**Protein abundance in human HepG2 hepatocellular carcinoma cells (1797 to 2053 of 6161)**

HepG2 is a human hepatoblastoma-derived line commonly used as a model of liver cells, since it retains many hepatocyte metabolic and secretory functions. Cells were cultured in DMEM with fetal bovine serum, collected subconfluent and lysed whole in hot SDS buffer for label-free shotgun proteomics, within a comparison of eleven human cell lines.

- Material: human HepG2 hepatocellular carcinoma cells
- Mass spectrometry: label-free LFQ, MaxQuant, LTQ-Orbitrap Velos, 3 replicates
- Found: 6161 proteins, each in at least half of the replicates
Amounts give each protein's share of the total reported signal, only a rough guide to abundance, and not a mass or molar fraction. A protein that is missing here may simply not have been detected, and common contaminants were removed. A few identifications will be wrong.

1797. SEH1L, Nucleoporin SEH1 [Q96EE3]	97 ppm
1798. IRF2BP1, Interferon regulatory factor 2-binding protein 1 [Q8IU81]	97 ppm
1799. PPP5C, Serine/threonine-protein phosphatase 5 [P53041]	97 ppm
1800. NDUFB3, NADH dehydrogenase [ubiquinone] 1 beta subcomplex subunit 3 [O43676]	97 ppm
1801. DDX41, Probable ATP-dependent RNA helicase DDX41 [Q9UJV9]	97 ppm
1802. SKIC8, Superkiller complex protein 8 [Q9GZS3]	97 ppm
1803. PPIL4, Peptidyl-prolyl cis-trans isomerase-like 4 [Q8WUA2]	97 ppm
1804. SQLE, Squalene monooxygenase [Q14534]	97 ppm
1805. MAP1S, Microtubule-associated protein 1S [Q66K74]	97 ppm
1806. FLOT2, Flotillin-2 [Q14254]	97 ppm
1807. TBC1D4, TBC1 domain family member 4 [O60343]	97 ppm
1808. RBM34, RNA-binding protein 34 [P42696]	97 ppm
1809. MEPCE, 7SK snRNA methylphosphate capping enzyme [Q7L2J0]	97 ppm
1810. TUBGCP2, Gamma-tubulin complex component 2 [Q9BSJ2]	96 ppm
1811. MBD3, Methyl-CpG-binding domain protein 3 [O95983]	96 ppm
1812. NDUFS7, NADH dehydrogenase [ubiquinone] iron-sulfur protein 7, mitochondrial [O75251]	96 ppm
1813. TM7SF2, Delta(14)-sterol reductase TM7SF2 [O76062]	96 ppm
1814. ARHGEF1, Rho guanine nucleotide exchange factor 1 [Q92888]	96 ppm
1815. GAMT, Guanidinoacetate N-methyltransferase [Q14353]	96 ppm
1816. EPB41, Protein 4.1 [P11171]	96 ppm
1817. PRORP, Mitochondrial ribonuclease P catalytic subunit [O15091]	96 ppm
1818. TMEM97, Sigma intracellular receptor 2 [Q5BJF2]	96 ppm
1819. WRNIP1, ATPase WRNIP1 [Q96S55]	96 ppm
1820. PDPK1/PDPK2P, 3-phosphoinositide-dependent protein kinase 1 [O15530]	96 ppm
1821. NMD3, 60S ribosomal export protein NMD3 [Q96D46]	96 ppm
1822. EXOC7, Exocyst complex component 7 [Q9UPT5]	96 ppm
1823. WDR26, WD repeat-containing protein 26 [Q9H7D7]	96 ppm
1824. PLPBP, Pyridoxal phosphate homeostasis protein [O94903]	96 ppm
1825. EIF2B3, Translation initiation factor eIF2B subunit gamma [Q9NR50]	95 ppm
1826. COX7C, Cytochrome c oxidase subunit 7C, mitochondrial [P15954]	95 ppm
1827. GBA1, Lysosomal acid glucosylceramidase [P04062]	95 ppm
1828. AACS, Acetoacetyl-CoA synthetase [Q86V21]	95 ppm
1829. LNPEP, Leucyl-cystinyl aminopeptidase [Q9UIQ6]	95 ppm
1830. SPAG9, C-Jun-amino-terminal kinase-interacting protein 4 [O60271]	95 ppm
1831. MAD2L1, Mitotic spindle assembly checkpoint protein MAD2A [Q13257]	95 ppm
1832. SEC11A, Signal peptidase complex catalytic subunit SEC11A [P67812]	95 ppm
1833. SEC22B, Vesicle-trafficking protein SEC22b [O75396]	95 ppm
1834. MORF4L1, Mortality factor 4-like protein 1 [Q9UBU8]	95 ppm
1835. ATG4B, Cysteine protease ATG4B [Q9Y4P1]	95 ppm
1836. PTRHD1, Putative peptidyl-tRNA hydrolase PTRHD1 [Q6GMV3]	94 ppm
1837. TRAM2, Translocating chain-associated membrane protein 2 [Q15035]	94 ppm
1838. TPM4, Tropomyosin alpha-4 chain [P67936]	94 ppm
1839. DRAP1, Dr1-associated corepressor [Q14919]	94 ppm
1840. PBRM1, Protein polybromo-1 [Q86U86]	94 ppm
1841. EIF3H, Eukaryotic translation initiation factor 3 subunit H [O15372]	94 ppm
1842. DNMT1, DNA (cytosine-5)-methyltransferase 1 [P26358]	94 ppm
1843. DAZAP1, DAZ-associated protein 1 [Q96EP5]	94 ppm
1844. LANCL2, LanC-like protein 2 [Q9NS86]	94 ppm
1845. CAMK2D, Calcium/calmodulin-dependent protein kinase type II subunit delta [Q13557]	94 ppm
1846. RBM28, RNA-binding protein 28 [Q9NW13]	94 ppm
1847. SWAP70, Switch-associated protein 70 [Q9UH65]	94 ppm
1848. NAPG, Gamma-soluble NSF attachment protein [Q99747]	94 ppm
1849. MAGT1, Dolichyl-diphosphooligosaccharide--protein glycosyltransferase subunit MAGT1 [Q9H0U3]	93 ppm
1850. SRSF11, Serine/arginine-rich splicing factor 11 [Q05519]	93 ppm
1851. TMX1, Thioredoxin-related transmembrane protein 1 [Q9H3N1]	93 ppm
1852. TXNL4A, Thioredoxin-like protein 4A [P83876]	93 ppm
1853. TPMT, Thiopurine S-methyltransferase [P51580]	93 ppm
1854. SPOUT1, 28S rRNA (uridine-N(3))-methyltransferase [Q5T280]	93 ppm
1855. LIMS1, LIM and senescent cell antigen-like-containing domain protein 1 [P48059]	93 ppm
1856. BAX, Apoptosis regulator BAX [Q07812]	93 ppm
1857. BPHL, Serine hydrolase BPHL [Q86WA6]	93 ppm
1858. MCCC1, Methylcrotonoyl-CoA carboxylase subunit alpha, mitochondrial [Q96RQ3]	93 ppm
1859. EPS15, Epidermal growth factor receptor substrate 15 [P42566]	93 ppm
1860. BOLA2, BolA-like protein 2 [Q9H3K6]	93 ppm
1861. CTPS2, CTP synthase 2 [Q9NRF8]	92 ppm
1862. DBT, Lipoamide acyltransferase component of branched-chain alpha-keto acid dehydrogenase complex, mitochondrial [P11182]	92 ppm
1863. UBE2Z, Ubiquitin-conjugating enzyme E2 Z [Q9H832]	92 ppm
1864. CYP27A1, Sterol 26-hydroxylase, mitochondrial [Q02318]	92 ppm
1865. EXOC4, Exocyst complex component 4 [Q96A65]	92 ppm
1866. ADRM1, Proteasomal ubiquitin receptor ADRM1 [Q16186]	92 ppm
1867. ZNF326, DBIRD complex subunit ZNF326 [Q5BKZ1]	92 ppm
1868. OSBPL8, Oxysterol-binding protein-related protein 8 [Q9BZF1]	92 ppm
1869. TMX3, Protein disulfide-isomerase TMX3 [Q96JJ7]	92 ppm
1870. DCPS, m7GpppX diphosphatase [Q96C86]	92 ppm
1871. RAB32, Ras-related protein Rab-32 [Q13637]	92 ppm
1872. PITPNB, Phosphatidylinositol transfer protein beta isoform [P48739]	92 ppm
1873. MTOR, Serine/threonine-protein kinase mTOR [P42345]	92 ppm
1874. HSP90AB2P, Putative heat shock protein HSP 90-beta 2 [Q58FF8]	92 ppm, detected in 2 of 3
1875. DDI2, Protein DDI1 homolog 2 [Q5TDH0]	92 ppm
1876. SLC7A5, Large neutral amino acids transporter small subunit 1 [Q01650]	91 ppm
1877. USP34, Ubiquitin carboxyl-terminal hydrolase 34 [Q70CQ2]	91 ppm
1878. HMGB3, High mobility group protein B3 [O15347]	91 ppm
1879. COX7A2, Cytochrome c oxidase subunit 7A2, mitochondrial [P14406]	91 ppm
1880. ATG9A, Autophagy-related protein 9A [Q7Z3C6]	91 ppm
1881. DPM1, Dolichol-phosphate mannosyltransferase subunit 1 [O60762]	91 ppm
1882. RPA3, Replication protein A 14 kDa subunit [P35244]	91 ppm
1883. FAF2, FAS-associated factor 2 [Q96CS3]	90 ppm
1884. SSBP1, Single-stranded DNA-binding protein, mitochondrial [Q04837]	90 ppm
1885. PPP4C, Serine/threonine-protein phosphatase 4 catalytic subunit [P60510]	90 ppm
1886. CDC23, Cell division cycle protein 23 homolog [Q9UJX2]	90 ppm
1887. CLPTM1L, Lipid scramblase CLPTM1L [Q96KA5]	90 ppm
1888. TXNRD1, Thioredoxin reductase 1, cytoplasmic [Q16881]	90 ppm
1889. ERCC2, General transcription and DNA repair factor IIH helicase subunit XPD [P18074]	90 ppm
1890. LANCL1, Glutathione S-transferase LANCL1 [O43813]	90 ppm
1891. SMPD4, Sphingomyelin phosphodiesterase 4 [Q9NXE4]	90 ppm
1892. GPS1, COP9 signalosome complex subunit 1 [Q13098]	90 ppm
1893. TIMM50, Mitochondrial import inner membrane translocase subunit TIM50 [Q3ZCQ8]	90 ppm
1894. CPSF3, Cleavage and polyadenylation specificity factor subunit 3 [Q9UKF6]	90 ppm
1895. ZMYND8, MYND-type zinc finger-containing chromatin reader ZMYND8 [Q9ULU4]	90 ppm
1896. RBM19, Probable RNA-binding protein 19 [Q9Y4C8]	90 ppm
1897. ICAM1, Intercellular adhesion molecule 1 [P05362]	90 ppm
1898. DCAF11, DDB1- and CUL4-associated factor 11 [Q8TEB1]	89 ppm
1899. POLRMT, DNA-directed RNA polymerase, mitochondrial [O00411]	89 ppm
1900. SDAD1, Protein SDA1 homolog [Q9NVU7]	89 ppm
1901. PCCB, Propionyl-CoA carboxylase beta chain, mitochondrial [P05166]	89 ppm
1902. RAB1B/RAB1C, Ras-related protein Rab-1B [Q9H0U4]	89 ppm
1903. MAP1B, Microtubule-associated protein 1B [P46821]	89 ppm
1904. MCM3, DNA replication licensing factor MCM3 [P25205]	89 ppm
1905. COX5B, Cytochrome c oxidase subunit 5B, mitochondrial [P10606]	89 ppm
1906. CCDC51, Mitochondrial potassium channel [Q96ER9]	89 ppm
1907. KDM1A, Lysine-specific histone demethylase 1A [O60341]	89 ppm
1908. MANBA, Beta-mannosidase [O00462]	89 ppm
1909. RNF20, E3 ubiquitin-protein ligase BRE1A [Q5VTR2]	89 ppm
1910. ALDH9A1, 4-trimethylaminobutyraldehyde dehydrogenase [P49189]	89 ppm
1911. DNAJC8, DnaJ homolog subfamily C member 8 [O75937]	89 ppm
1912. DDRGK1, DDRGK domain-containing protein 1 [Q96HY6]	88 ppm
1913. TIMM8A, Mitochondrial import inner membrane translocase subunit Tim8 A [O60220]	88 ppm
1914. CXADR, Coxsackievirus and adenovirus receptor [P78310]	88 ppm
1915. IBA57, Iron-sulfur cluster assembly factor IBA57, mitochondrial [Q5T440]	88 ppm
1916. KIFBP, KIF-binding protein [Q96EK5]	88 ppm
1917. MYO18A, Unconventional myosin-XVIIIa [Q92614]	88 ppm
1918. VAV2, Guanine nucleotide exchange factor VAV2 [P52735]	88 ppm
1919. NDUFB7, NADH dehydrogenase [ubiquinone] 1 beta subcomplex subunit 7 [P17568]	88 ppm
1920. TWF2, Twinfilin-2 [Q6IBS0]	88 ppm
1921. RAB8A, Ras-related protein Rab-8A [P61006]	88 ppm
1922. DENR, Density-regulated protein [O43583]	88 ppm
1923. RNF213, E3 ubiquitin-protein ligase RNF213 [Q63HN8]	88 ppm
1924. TSFM, Elongation factor Ts, mitochondrial [P43897]	87 ppm
1925. SNRPA, U1 small nuclear ribonucleoprotein A [P09012]	87 ppm
1926. WAPL, Wings apart-like protein homolog [Q7Z5K2]	87 ppm
1927. POLR1B, DNA-directed RNA polymerase I subunit RPA2 [Q9H9Y6]	87 ppm
1928. LAS1L, Ribosomal biogenesis protein LAS1L [Q9Y4W2]	87 ppm
1929. HSDL1, Inactive hydroxysteroid dehydrogenase-like protein 1 [Q3SXM5]	87 ppm
1930. TIMM9, Mitochondrial import inner membrane translocase subunit Tim9 [Q9Y5J7]	87 ppm
1931. SF3B5, Splicing factor 3B subunit 5 [Q9BWJ5]	87 ppm
1932. CPSF2, Cleavage and polyadenylation specificity factor subunit 2 [Q9P2I0]	87 ppm
1933. SON, Protein SON [P18583]	87 ppm
1934. GAK, Cyclin-G-associated kinase [O14976]	87 ppm
1935. DDB2, DNA damage-binding protein 2 [Q92466]	87 ppm
1936. CDC40, Pre-mRNA-processing factor 17 [O60508]	87 ppm
1937. CTNNBL1, Beta-catenin-like protein 1 [Q8WYA6]	86 ppm
1938. ATPAF1, ATP synthase mitochondrial F1 complex assembly factor 1 [Q5TC12]	86 ppm
1939. SCCPDH, Saccharopine dehydrogenase-like oxidoreductase [Q8NBX0]	86 ppm
1940. PPP1R8, Nuclear inhibitor of protein phosphatase 1 [Q12972]	86 ppm
1941. CTR9, RNA polymerase-associated protein CTR9 homolog [Q6PD62]	86 ppm
1942. MTMR12, Myotubularin-related protein 12 [Q9C0I1]	86 ppm
1943. PSMG1, Proteasome assembly chaperone 1 [O95456]	86 ppm
1944. FNDC3B, Fibronectin type III domain-containing protein 3B [Q53EP0]	86 ppm
1945. AKAP1, A-kinase anchor protein 1, mitochondrial [Q92667]	86 ppm
1946. OGA, Protein O-GlcNAcase [O60502]	86 ppm
1947. MIA3, Transport and Golgi organization protein 1 homolog [Q5JRA6]	86 ppm
1948. TENM3, Teneurin-3 [Q9P273]	86 ppm, detected in 2 of 3
1949. IK, Protein Red [Q13123]	86 ppm
1950. BAG6, Large proline-rich protein BAG6 [P46379]	86 ppm
1951. THOC3, THO complex subunit 3 [Q96J01]	85 ppm
1952. SMARCC2, SWI/SNF complex subunit SMARCC2 [Q8TAQ2]	85 ppm
1953. B4DUE0, Tetratricopeptide repeat protein 38	85 ppm
1954. F11R, Junctional adhesion molecule A [Q9Y624]	85 ppm
1955. RPA1, Replication protein A 70 kDa DNA-binding subunit [P27694]	85 ppm
1956. RPL36A, Large ribosomal subunit protein eL42 [P83881]	85 ppm
1957. NDUFB9, NADH dehydrogenase [ubiquinone] 1 beta subcomplex subunit 9 [Q9Y6M9]	85 ppm
1958. SNRPE, Small nuclear ribonucleoprotein E [P62304]	85 ppm
1959. HDAC2, Histone deacetylase 2 [Q92769]	85 ppm
1960. PAFAH1B3, Platelet-activating factor acetylhydrolase IB subunit alpha1 [Q15102]	85 ppm
1961. PNPLA6, Patatin-like phospholipase domain-containing protein 6 [Q8IY17]	84 ppm
1962. DPP9, Dipeptidyl peptidase 9 [Q86TI2]	84 ppm
1963. POLR3B, DNA-directed RNA polymerase III subunit RPC2 [Q9NW08]	84 ppm
1964. ATP13A1, Endoplasmic reticulum transmembrane helix translocase [Q9HD20]	84 ppm
1965. RPL26L1, Ribosomal protein uL24-like [Q9UNX3]	84 ppm, detected in 2 of 3
1966. TOP2A, DNA topoisomerase 2-alpha [P11388]	84 ppm
1967. DNAJC7, DnaJ homolog subfamily C member 7 [Q99615]	84 ppm
1968. MRPS7, Small ribosomal subunit protein uS7m [Q9Y2R9]	84 ppm
1969. RAB3GAP2, Rab3 GTPase-activating protein non-catalytic subunit [Q9H2M9]	84 ppm
1970. CPNE3, Copine-3 [O75131]	84 ppm
1971. EMC7, Endoplasmic reticulum membrane protein complex subunit 7 [Q9NPA0]	84 ppm
1972. ACOT9, Acyl-coenzyme A thioesterase 9, mitochondrial [Q9Y305]	84 ppm
1973. PYCR2, Pyrroline-5-carboxylate reductase 2 [Q96C36]	84 ppm
1974. SUN1, SUN domain-containing protein 1 [O94901]	83 ppm
1975. MTPN, Myotrophin [P58546]	83 ppm
1976. EHBP1, EH domain-binding protein 1 [Q8NDI1]	83 ppm
1977. ELAC2, Zinc phosphodiesterase ELAC protein 2 [Q9BQ52]	83 ppm
1978. NUDT4, Diphosphoinositol polyphosphate phosphohydrolase 2 [Q9NZJ9]	83 ppm
1979. BAZ1B, Tyrosine-protein kinase BAZ1B [Q9UIG0]	83 ppm
1980. RER1, Protein RER1 [O15258]	83 ppm
1981. TXN2, Thioredoxin, mitochondrial [Q99757]	83 ppm
1982. NRAS, GTPase NRas [P01111]	83 ppm
1983. NUP88, Nuclear pore complex protein Nup88 [Q99567]	83 ppm
1984. EPDR1, Mammalian ependymin-related protein 1 [Q9UM22]	83 ppm
1985. NDRG1, Protein NDRG1 [Q92597]	83 ppm
1986. ANO6, Anoctamin-6 [Q4KMQ2]	83 ppm
1987. LARP7, La-related protein 7 [Q4G0J3]	83 ppm
1988. NT5DC1, 5'-nucleotidase domain-containing protein 1 [Q5TFE4]	83 ppm
1989. FBL, rRNA 2'-O-methyltransferase fibrillarin [P22087]	83 ppm
1990. EGFR, Epidermal growth factor receptor [P00533]	83 ppm
1991. GK2, Glycerol kinase 2 [Q14410]	83 ppm, detected in 2 of 3
1992. AP2M1, AP-2 complex subunit mu [Q96CW1]	83 ppm
1993. RPL37A, Large ribosomal subunit protein eL43 [P61513]	83 ppm
1994. COQ8A, Atypical kinase COQ8A, mitochondrial [Q8NI60]	82 ppm
1995. BTF3L4, Transcription factor BTF3 homolog 4 [Q96K17]	82 ppm
1996. PPAT, Amidophosphoribosyltransferase [Q06203]	82 ppm
1997. RIF1, Telomere-associated protein RIF1 [Q5UIP0]	82 ppm
1998. NAA50, N-alpha-acetyltransferase 50 [Q9GZZ1]	82 ppm
1999. ABT1, Activator of basal transcription 1 [Q9ULW3]	82 ppm
2000. DAPK3, Death-associated protein kinase 3 [O43293]	82 ppm
2001. OS9, Protein OS-9 [Q13438]	82 ppm
2002. HDAC6, Protein deacetylase HDAC6 [Q9UBN7]	82 ppm
2003. SYNE2, Nesprin-2 [Q8WXH0]	82 ppm
2004. STAM, Signal transducing adapter molecule 1 [Q92783]	82 ppm
2005. IPO11, Importin-11 [Q9UI26]	82 ppm
2006. NELFCD, Negative elongation factor C/D [Q8IXH7]	82 ppm
2007. TAP1, Antigen peptide transporter 1 [Q03518]	81 ppm
2008. THEM6, Protein THEM6 [Q8WUY1]	81 ppm
2009. SEC24A, Protein transport protein Sec24A [O95486]	81 ppm
2010. PRKAG1, 5'-AMP-activated protein kinase subunit gamma-1 [P54619]	81 ppm
2011. PSMD4, 26S proteasome non-ATPase regulatory subunit 4 [P55036]	81 ppm
2012. UBE3A, Ubiquitin-protein ligase E3A [Q05086]	81 ppm
2013. TRMT1, tRNA (guanine(26)-N(2))-dimethyltransferase [Q9NXH9]	81 ppm
2014. SDF2L1, Stromal cell-derived factor 2-like protein 1 [Q9HCN8]	81 ppm
2015. SORT1, Sortilin [Q99523]	81 ppm
2016. ATRIP, ATR-interacting protein [Q8WXE1]	81 ppm
2017. ITGB1, Integrin beta-1 [P05556]	81 ppm
2018. RP11-101E13.2-007, Ubiquitin carboxyl-terminal hydrolase L5 [Q5LJA5]	81 ppm
2019. PPIL2, RING-type E3 ubiquitin-protein ligase PPIL2 [Q13356]	81 ppm
2020. SLIRP, SRA stem-loop-interacting RNA-binding protein, mitochondrial [Q9GZT3]	81 ppm
2021. TMED9, Transmembrane emp24 domain-containing protein 9 [Q9BVK6]	80 ppm
2022. SMG8, Nonsense-mediated mRNA decay factor SMG8 [Q8ND04]	80 ppm
2023. GCDH, Glutaryl-CoA dehydrogenase, mitochondrial [Q92947]	80 ppm
2024. PM20D2, Xaa-Arg dipeptidase [Q8IYS1]	80 ppm
2025. NAGK, N-acetyl-D-glucosamine kinase [Q9UJ70]	80 ppm
2026. GTF3C4, General transcription factor 3C polypeptide 4 [Q9UKN8]	80 ppm
2027. RHOG, Rho-related GTP-binding protein RhoG [P84095]	80 ppm
2028. RABGGTA, Geranylgeranyl transferase type-2 subunit alpha [Q92696]	80 ppm
2029. TXLNA, Alpha-taxilin [P40222]	80 ppm
2030. RAP2B, Ras-related protein Rap-2b [P61225]	80 ppm
2031. CCDC50, Coiled-coil domain-containing protein 50 [Q8IVM0]	80 ppm
2032. PSMF1, Proteasome inhibitor PI31 subunit [Q92530]	80 ppm
2033. CCPG1, Cell cycle progression protein 1 [Q9ULG6]	80 ppm
2034. MPHOSPH10, U3 small nucleolar ribonucleoprotein protein MPP10 [O00566]	80 ppm
2035. GADD45GIP1, Large ribosomal subunit protein mL64 [Q8TAE8]	80 ppm
2036. CMC2, COX assembly mitochondrial protein 2 homolog [Q9NRP2]	80 ppm
2037. MCM4, DNA replication licensing factor MCM4 [P33991]	79 ppm
2038. DERA, Deoxyribose-phosphate aldolase [Q9Y315]	79 ppm
2039. ILKAP, Integrin-linked kinase-associated serine/threonine phosphatase 2C [Q9H0C8]	79 ppm
2040. FKBP2, Peptidyl-prolyl cis-trans isomerase FKBP2 [P26885]	79 ppm
2041. MRPS31, Small ribosomal subunit protein mS31 [Q92665]	79 ppm
2042. GYS1, Glycogen [starch] synthase, muscle [P13807]	79 ppm
2043. SEC61A1, Protein transport protein Sec61 subunit alpha isoform 1 [P61619]	79 ppm
2044. APPL1, DCC-interacting protein 13-alpha [Q9UKG1]	79 ppm
2045. GMPPA, Mannose-1-phosphate guanylyltransferase regulatory subunit alpha [Q96IJ6]	79 ppm
2046. RBM14, RNA-binding protein 14 [Q96PK6]	79 ppm
2047. PKLR, Pyruvate kinase PKLR [P30613]	79 ppm
2048. RAB3GAP1, Rab3 GTPase-activating protein catalytic subunit [Q15042]	79 ppm
2049. RING1, E3 ubiquitin-protein ligase RING1 [Q06587]	79 ppm
2050. PAIP1, Polyadenylate-binding protein-interacting protein 1 [Q9H074]	79 ppm
2051. CASP3, Caspase-3 [P42574]	79 ppm
2052. SRSF2, Serine/arginine-rich splicing factor 2 [Q01130]	79 ppm
2053. ATG3, Ubiquitin-like-conjugating enzyme ATG3 [Q9NT62]	79 ppm